## Large ribosomal subunit protein uL13 (rplM) in Pseudomonas aeruginosa

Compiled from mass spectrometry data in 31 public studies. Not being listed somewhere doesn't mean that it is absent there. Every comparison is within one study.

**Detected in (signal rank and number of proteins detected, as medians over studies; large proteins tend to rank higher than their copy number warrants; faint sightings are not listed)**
- intracellular in epithelial cells (Pseudomonas aeruginosa with Homo sapiens); no. 36 of 4200 (1 study)
- cultured cells (Pseudomonas aeruginosa with Pseudomonas phage phiKZ); no. 46 of 3000 (2 studies, 39 to 53)
- cultured cells; no. 98 of 2300 (22 studies, middle half 53 to 160)
- cultured cells (Pseudomonas aeruginosa with Pseudomonas phage WCHPA-P1); no. 200 of 3400 (1 study)
- pellicle biofilm; no. 560 of 1800 (1 study)

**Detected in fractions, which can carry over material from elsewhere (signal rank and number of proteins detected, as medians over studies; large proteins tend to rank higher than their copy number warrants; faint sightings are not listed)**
- cultured cells, soluble fraction; no. 31 of 2200 (1 study)
- cultured cells, membranes; no. 66 of 2000 (2 studies, 62 to 69)
- cultured cells, cell surface; no. 84 of 930 (1 study)
- cultured cells, extracellular vesicles; no. 150 of 1500 (2 studies, 110 to 190)
- cultured cells, polyphosphate granule-enriched pellet; no. 180 of 720 (1 study)

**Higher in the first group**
- Pseudomonas aeruginosa cultured in LB medium to early stationary phase; oxaborole-resistant mutant 10 vs wild type: 1.5-fold (n=4)
- Pseudomonas aeruginosa cultured in LB medium to early stationary phase; oxaborole-resistant mutant 11 vs wild type: 1.6-fold (n=4)
- Pseudomonas aeruginosa UCBPP-PA14 cells in MOPS minimal medium; nutrient-replete growth vs 48 h nitrogen starvation: 3.9-fold (n=4)

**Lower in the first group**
- Pseudomonas aeruginosa PA14 liquid cultures; 6 h vs 1 h of growth: 2-fold (n=4)
- Pseudomonas aeruginosa PA14 liquid cultures; 10 h vs 1 h of growth: 2.2-fold (n=4)

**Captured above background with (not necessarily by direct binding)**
- probe-labelled, biotin-enriched proteins from Pseudomonas aeruginosa PAO1 cells; heme probe IW02 vs DMSO: 2.2-fold (n=4)